# Staphylococcus aureus 1-acyl-sn-glycerol-3-phosphate acyltransferases domain protein (SAOUHSC_01837) [Q2FXJ7]

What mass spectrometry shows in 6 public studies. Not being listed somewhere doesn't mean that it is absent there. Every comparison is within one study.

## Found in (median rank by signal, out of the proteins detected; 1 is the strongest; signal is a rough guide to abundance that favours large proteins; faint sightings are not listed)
• cultured cells	no. 360 of 1500 (6 studies, 180 to 680)

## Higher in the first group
• TiO2 nanotube surface vs plain 3D-printed titanium surface, in Staphylococcus aureus NCTC 8325 bacteria adhered to 3D-printed Ti-6Al-4V ELI surfaces for 8 h: 1.6× (n=3)

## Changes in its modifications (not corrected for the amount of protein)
• S92 phosphorylation (Q2FXJ7): acidic pH 5.5 vs pH 7.4, wild type, in Staphylococcus aureus NCTC 8325 cells: 3.5× lower (n=4)